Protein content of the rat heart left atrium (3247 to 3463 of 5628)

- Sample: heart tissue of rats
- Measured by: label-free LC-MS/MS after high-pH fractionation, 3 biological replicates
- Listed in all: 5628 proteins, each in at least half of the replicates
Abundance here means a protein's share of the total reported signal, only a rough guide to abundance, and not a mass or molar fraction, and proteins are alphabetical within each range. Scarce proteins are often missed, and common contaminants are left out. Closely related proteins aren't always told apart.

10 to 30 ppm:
gene_name	accession	protein
Abcg3l3	ENSRNOP00000057979	ATP-binding cassette, subfamily G (WHITE), member 3-like 3
Acap2	ENSRNOP00000030250	ArfGAP with coiled-coil, ankyrin repeat and PH domains 2
Adhfe1	ENSRNOP00000009462	alcohol dehydrogenase, iron containing, 1
Akr1e2	Q5U1Y4	1,5-anhydro-D-fructose reductase
Apbb1	ENSRNOP00000024402	amyloid beta (A4) precursor protein-binding, family B, member 1 (Fe65)
Appl2	B4F779	DCC-interacting protein 13-beta
Arih2	ENSRNOP00000050012	ariadne RBR E3 ubiquitin protein ligase 2
Arl6	ENSRNOP00000002293	ADP-ribosylation factor-like 6
Arsb	P50430	Arylsulfatase B
Ate1	ENSRNOP00000059441	arginyltransferase 1
Atg16l1	ENSRNOP00000024445	autophagy related 16-like 1 (S. cerevisiae)
Atp2a3	ENSRNOP00000060212	ATPase, Ca++ transporting, ubiquitous
Atp6v1g1	ENSRNOP00000011508	ATPase, H transporting, lysosomal V1 subunit G1
Bin1	O08839	Myc box-dependent-interacting protein 1
Bles03	Q566Q8	UPF0696 protein C11orf68 homolog
Bnip3	ENSRNOP00000023477	BCL2/adenovirus E1B interacting protein 3
Bst2	ENSRNOP00000031515	bone marrow stromal cell antigen 2
C1qc	ENSRNOP00000017065	complement component 1, q subcomponent, C chain
Cacna1c	ENSRNOP00000009268	calcium channel, voltage-dependent, L type, alpha 1C subunit
Cadm3	ENSRNOP00000004613	cell adhesion molecule 3
Ccdc127	ENSRNOP00000017779	coiled-coil domain containing 127
Ccdc50	ENSRNOP00000002649	coiled-coil domain containing 50
Cdc23	ENSRNOP00000035675	cell division cycle 23
Cdh11	ENSRNOP00000018535	cadherin 11
Cdk16	Q63686	Cyclin-dependent kinase 16
Cdk4	ENSRNOP00000034754	cyclin-dependent kinase 4
Cdk5	ENSRNOP00000011052	cyclin-dependent kinase 5
Cdkn1b	ENSRNOP00000050173	cyclin-dependent kinase inhibitor 1B
Cfp	ENSRNOP00000031039	complement factor properdin
Chid1	ENSRNOP00000026390	chitinase domain-containing protein 1-like
Clptm1	ENSRNOP00000024779	cleft lip and palate associated transmembrane protein 1
Cnn2	ENSRNOP00000063042	calponin 2
Cog6	ENSRNOP00000018385	component of oligomeric golgi complex 6
Colec12	Q4V885	Collectin-12
Commd2	ENSRNOP00000022778	COMM domain containing 2
Commd8	ENSRNOP00000056274	COMM domain containing 8
Coq10a	ENSRNOP00000044290	coenzyme Q10 homolog A (S. cerevisiae)
Coro6	Q920J3	Coronin-6
Cpn1	Q9EQV8	Carboxypeptidase N catalytic chain
Crbn	Q56AP7	Protein cereblon
Ctbp2	Q9EQH5	C-terminal-binding protein 2
Dad1	ENSRNOP00000012233	defender against cell death 1
Dctn5	ENSRNOP00000024367	dynactin 5 (p25)
Dcun1d2	ENSRNOP00000026370	DCN1, defective in cullin neddylation 1, domain containing 2
Ddx23	ENSRNOP00000052391	DEAD (Asp-Glu-Ala-Asp) box polypeptide 23
Dek	Q6AXS3	Protein DEK
Dhrs7b	ENSRNOP00000063744	dehydrogenase/reductase (SDR family) member 7B
Dis3	ENSRNOP00000029411	DIS3 exosome endoribonuclease and 3-5 exoribonuclease
Dmac2	Q5I0I4	Distal membrane-arm assembly complex protein 2
Dnajb2	ENSRNOP00000026467	DnaJ (Hsp40) homolog, subfamily B, member 2
Dnajc9	ENSRNOP00000009009	DnaJ (Hsp40) homolog, subfamily C, member 9
Dnm3	Q08877	Dynamin-3
Dusp23	ENSRNOP00000028912	dual specificity phosphatase 23
Ehhadh	P07896	Peroxisomal bifunctional enzyme
Eif4e3	ENSRNOP00000013719	eukaryotic translation initiation factor 4E family member 3
Eloa	ENSRNOP00000059109	transcription elongation factor B (SIII), polypeptide 3
Emc3	Q5U2V8	ER membrane protein complex subunit 3
Emc8	Q5FVL2	ER membrane protein complex subunit 8
Endod1	ENSRNOP00000037703	endonuclease domain containing 1
ENSRNOG00000027433	ENSRNOP00000013133	aldo-keto reductase family 1, member B10 (aldose reductase)
ENSRNOG00000048324	ENSRNOP00000023418	LPS-responsive vesicle trafficking, beach and anchor containing
Erbin	ENSRNOP00000066263	erbb2 interacting protein
Eri3	ENSRNOP00000065721	ERI1 exoribonuclease family member 3
Exoc8	O54924	Exocyst complex component 8
Exog	ENSRNOP00000020174	endo/exonuclease (5-3), endonuclease G-like
Fads3	ENSRNOP00000027693	fatty acid desaturase 3
Fam126a	ENSRNOP00000014023	family with sequence similarity 126, member A
Fam173a	ENSRNOP00000026641	family with sequence similarity 173, member A
Fam175b	ENSRNOP00000023214	family with sequence similarity 175, member B
Fam185a	ENSRNOP00000067845	family with sequence similarity 185, member A
Fam50a	ENSRNOP00000065334	protein FAM50A-like
Fam96b	ENSRNOP00000015811	family with sequence similarity 96, member B
Fbxo22	ENSRNOP00000020309	F-box protein 22
Fbxo30	Q5XI67	F-box only protein 30
Fsd1l	ENSRNOP00000059265	fibronectin type III and SPRY domain containing 1-like
Gfpt1	ENSRNOP00000025070	glutamine fructose-6-phosphate transaminase 1
Gga2	ENSRNOP00000025309	golgi associated, gamma adaptin ear containing, ARF binding protein 2
Glipr2	ENSRNOP00000019916	GLI pathogenesis-related 2
GLUT3	ENSRNOP00000066684	solute carrier family 2 (facilitated glucose transporter), member 3
Glyr1	ENSRNOP00000004159	glyoxylate reductase 1 homolog (Arabidopsis)
Gmfg	ENSRNOP00000026891	glia maturation factor, gamma
Gnai3	ENSRNOP00000026710	guanine nucleotide binding protein (G protein), alpha inhibiting activity polypeptide 3
Gng11	P61954	Guanine nucleotide-binding protein G(I)/G(S)/G(O) subunit gamma-11
Golm1	ENSRNOP00000029929	golgi membrane protein 1
Grn	ENSRNOP00000028557	granulin
Gstm4	Q5BK56	Glutathione S-transferase Mu 4
Guf1	ENSRNOP00000003017	GUF1 GTPase homolog (S. cerevisiae)
Hapln1	P03994	Hyaluronan and proteoglycan link protein 1
Hexb	ENSRNOP00000044480	hexosaminidase B
Hsd17b12	Q6P7R8	Very-long-chain 3-oxoacyl-CoA reductase
Icoslg	ENSRNOP00000031382	inducible T-cell co-stimulator ligand
Il1rap	ENSRNOP00000051260	interleukin 1 receptor accessory protein
Impact	ENSRNOP00000064200	imprinted and ancient
Ina	ENSRNOP00000027417	internexin neuronal intermediate filament protein, alpha
Inpp4a	ENSRNOP00000024330	inositol polyphosphate-4-phosphatase, type I
Ints9	ENSRNOP00000018071	integrator complex subunit 9
Iqgap2	ENSRNOP00000029373	IQ motif containing GTPase activating protein 2
Irf2bp1	ENSRNOP00000019075	interferon regulatory factor 2 binding protein 1
Kank1	ENSRNOP00000021496	KN motif and ankyrin repeat domains 1
Kif1bp	ENSRNOP00000000444	hypothetical protein LOC606294
Kif2a	ENSRNOP00000019225	kinesin heavy chain member 2A
L1cam	ENSRNOP00000053191	L1 cell adhesion molecule
Lactb	ENSRNOP00000024452	lactamase, beta
Larp1	ENSRNOP00000037598	La ribonucleoprotein domain family, member 1
Lcmt1	ENSRNOP00000019640	leucine carboxyl methyltransferase 1
Lepre1	ENSRNOP00000010395	leucine proline-enriched proteoglycan (leprecan) 1
LOC690000	ENSRNOP00000020079	similar to CG3740-PA
Lrch3	ENSRNOP00000042417	leucine-rich repeats and calponin homology (CH) domain containing 3
Lrrfip2	Q4V7E8	Leucine-rich repeat flightless-interacting protein 2
Lrrn4	ENSRNOP00000048191	leucine rich repeat neuronal 4
Magt1	ENSRNOP00000062502	magnesium transporter 1
Map2k6	ENSRNOP00000006217	mitogen-activated protein kinase kinase 6
Masp1	ENSRNOP00000002512	mannan-binding lectin serine peptidase 1
Mcm7	ENSRNOP00000001825	minichromosome maintenance complex component 7
Mob2	ENSRNOP00000027195	MOB kinase activator 2
Mpdu1	ENSRNOP00000017201	mannose-P-dolichol utilization defect 1
Mrpl20	ENSRNOP00000025213	mitochondrial ribosomal protein L20
Mrrf	Q5RKI9	Ribosome-recycling factor, mitochondrial
Msln	ENSRNOP00000026395	mesothelin
Mt-nd4	P05508	NADH-ubiquinone oxidoreductase chain 4
Mydgf	ENSRNOP00000064027	similar to lymphocyte antigen 6 complex, locus E ligand
Myl1	P02600	Myosin light chain 1/3, skeletal muscle isoform
Naa25	Q6QI44	N-alpha-acetyltransferase 25, NatB auxiliary subunit
Ndrg4	ENSRNOP00000044520	NDRG family member 4
Ndufaf6	D3ZN43	NADH dehydrogenase (ubiquinone) complex I, assembly factor 6
Nf1x	ENSRNOP00000034591	nuclear factor I/X (CCAAT-binding transcription factor)
Nfia	ENSRNOP00000004017	nuclear factor I/A
Nop58	Q9QZ86	Nucleolar protein 58
Nt5dc3	ENSRNOP00000036388	5-nucleotidase domain containing 3
Ntpcr	ENSRNOP00000026965	nucleoside-triphosphatase, cancer-related
Nub1	ENSRNOP00000048314	negative regulator of ubiquitin-like proteins 1
Nudt16	ENSRNOP00000017318	nudix (nucleoside diphosphate linked moiety X)-type motif 16
Nup107	ENSRNOP00000009203	nucleoporin 107
Nup153	ENSRNOP00000001979	nucleoporin 153
Pcbp3	ENSRNOP00000001675	poly(rC) binding protein 3
Pcnt	ENSRNOP00000039329	pericentrin
Pcp4l1	ENSRNOP00000004347	Purkinje cell protein 4-like 1
Pcyox1l	ENSRNOP00000026584	prenylcysteine oxidase 1 like
Pde2a	ENSRNOP00000026586	phosphodiesterase 2A, cGMP-stimulated
Pgrmc1	P70580	Membrane-associated progesterone receptor component 1
Pik3r4	P0C0R5	Phosphoinositide 3-kinase regulatory subunit 4
Pkig	ENSRNOP00000044753	protein kinase (cAMP-dependent, catalytic) inhibitor gamma
Pkn1	Q63433	Serine/threonine-protein kinase N1
Pkp4	ENSRNOP00000056013	plakophilin 4
Plbd1	Q5U2V4	Phospholipase B-like 1
Plcb3	ENSRNOP00000028720	phospholipase C, beta 3 (phosphatidylinositol-specific)
Plcd3	ENSRNOP00000004140	phospholipase C, delta 3
Plgrkt	D4ACN8	Plasminogen receptor (KT)
Plod3	Q5U367	Multifunctional procollagen lysine hydroxylase and glycosyltransferase LH3
Plscr3	ENSRNOP00000035566	phospholipid scramblase 3
Plvap	Q9WV78	Plasmalemma vesicle-associated protein
Polr2c	ENSRNOP00000021639	polymerase (RNA) II (DNA directed) polypeptide C
Polr2g	P62489	DNA-directed RNA polymerase II subunit RPB7
Ppil1	ENSRNOP00000061533	peptidylprolyl isomerase (cyclophilin)-like 1
Ppp1r21	ENSRNOP00000058387	protein phosphatase 1, regulatory subunit 21
Ppp6r2	ENSRNOP00000011070	protein phosphatase 6, regulatory subunit 2
Psph	Q5M819	Phosphoserine phosphatase
Ptpn12	ENSRNOP00000017907	protein tyrosine phosphatase, non-receptor type 12
Rab4b	P51146	Ras-related protein Rab-4B
Rab9a	Q99P75	Ras-related protein Rab-9A
Raf1	ENSRNOP00000013831	v-raf-leukemia viral oncogene 1
Rai14	Q5U312	Ankycorbin
Ralb	ENSRNOP00000003413	v-ral simian leukemia viral oncogene homolog B
Rbm3	ENSRNOP00000007367	RNA binding motif (RNP1, RRM) protein 3
Rbm5	ENSRNOP00000024529	RNA binding motif protein 5
Rbpms2	B5DFF2	RNA binding protein, mRNA processing factor 2
Rexo2	Q5U1X1	Oligoribonuclease, mitochondrial
RGD1311703	ENSRNOP00000027702	similar to sid2057p
RGD1559896	ENSRNOP00000025512	similar to RIKEN cDNA 2310022B05
RGD1565784	ENSRNOP00000040141	
RragB	Q63487	Ras-related GTP-binding protein B
Sardh	ENSRNOP00000009555	sarcosine dehydrogenase
Sdhaf2	Q5RJQ7	Succinate dehydrogenase assembly factor 2, mitochondrial
Sel1l	ENSRNOP00000043232	sel-1 suppressor of lin-12-like (C. elegans)
Serf2	ENSRNOP00000052998	small EDRK-rich factor 2
Serpinb10	ENSRNOP00000003314	serpin peptidase inhibitor, clade B (ovalbumin), member 10
Slc25a1	ENSRNOP00000000306	solute carrier family 25 (mitochondrial carrier, citrate transporter), member 1
Slc25a22	A0A0G2K5L2	Mitochondrial glutamate carrier 1
Slc25a51	Q52KK3	Mitochondrial nicotinamide adenine dinucleotide transporter SLC25A51
Slc9a1	P26431	Sodium/hydrogen exchanger 1
Slfn5	ENSRNOP00000068432	schlafen family member 5
Snap29	ENSRNOP00000002550	synaptosomal-associated protein 29
Snu13	P55770	NHP2-like protein 1
Spcs3	ENSRNOP00000062708	signal peptidase complex subunit 3 homolog (S. cerevisiae)
Sptbn2	ENSRNOP00000026573	spectrin, beta, non-erythrocytic 2
Stat2	ENSRNOP00000046028	signal transducer and activator of transcription 2
Stx2	ENSRNOP00000001242	syntaxin 2
Tax1bp1	Q66HA4	Tax1-binding protein 1 homolog
Tbc1d13	ENSRNOP00000021431	TBC1 domain family, member 13
Tbcel	ENSRNOP00000056698	tubulin folding cofactor E-like
Timm10b	ENSRNOP00000064088	translocase of inner mitochondrial membrane 10 homolog B
Timm22	Q9JKW1	Mitochondrial import inner membrane translocase subunit Tim22
Tmed3	ENSRNOP00000018603	transmembrane emp24 protein transport domain containing 3
Tmem245	ENSRNOP00000063739	transmembrane protein 245
Tnfaip8	ENSRNOP00000021972	tumor necrosis factor, alpha-induced protein 8
Tp53bp1	ENSRNOP00000019025	tumor protein p53 binding protein 1
Trappc13	ENSRNOP00000016439	trafficking protein particle complex 13
Trappc9	ENSRNOP00000038503	trafficking protein particle complex 9
Treml1	ENSRNOP00000018138	triggering receptor expressed on myeloid cells-like 1
Ttc19	D4A6D7	Tetratricopeptide repeat protein 19, mitochondrial
Ttc7b	ENSRNOP00000036097	tetratricopeptide repeat domain 7B
Tuba8	Q6AY56	Tubulin alpha-8 chain
Ube2r2	ENSRNOP00000015575	ubiquitin-conjugating enzyme E2R 2
Ube2z	Q3B7D1	Ubiquitin-conjugating enzyme E2 Z
Ubr2	ENSRNOP00000021158	ubiquitin protein ligase E3 component n-recognin 2
Ubtf	P25977	Nucleolar transcription factor 1
Ubxn6	ENSRNOP00000066490	UBX domain protein 6
Usp25	ENSRNOP00000002150	ubiquitin specific peptidase 25
Vars2	ENSRNOP00000046565	valyl-tRNA synthetase 2, mitochondrial
Vcpip1	Q8CF97	Deubiquitinating protein VCPIP1
Vta1	ENSRNOP00000061074	vesicle (multivesicular body) trafficking 1
Wdr45b	ENSRNOP00000051801	WD repeat domain 45B
Wdr82	ENSRNOP00000064523	WD repeat domain 82
Wdr92	ENSRNOP00000031351	WD repeat domain 92
Yipf3	Q6TUD4	Protein YIPF3
Zmpste24	ENSRNOP00000016410	zinc metallopeptidase STE24
Zyg11b	ENSRNOP00000014436	zyg-11 family member B, cell cycle regulator